Thr-Pro

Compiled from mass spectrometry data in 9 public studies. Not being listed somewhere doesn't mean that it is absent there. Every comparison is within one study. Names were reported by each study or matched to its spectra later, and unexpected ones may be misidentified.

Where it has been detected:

• feces (Homo sapiens) [3 studies]
• meconium (Homo sapiens) [1 study]
• stool (Homo sapiens) [1 study]
• vaginal fluid (Homo sapiens) [1 study]
• cultured cells (Lacticaseibacillus casei) [1 study]
• feces (Mus musculus) [1 study]
• sewage sludge (microbial community) [1 study]
• feces (microbial community with Panthera pardus) [1 study]
• feces (microbial community with Panthera tigris) [1 study]

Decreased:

• compound 25 vs DMSO — magnet-purified trophozoite-stage Plasmodium falciparum 3D7-infected human red blood cells — 1.9x (n=4)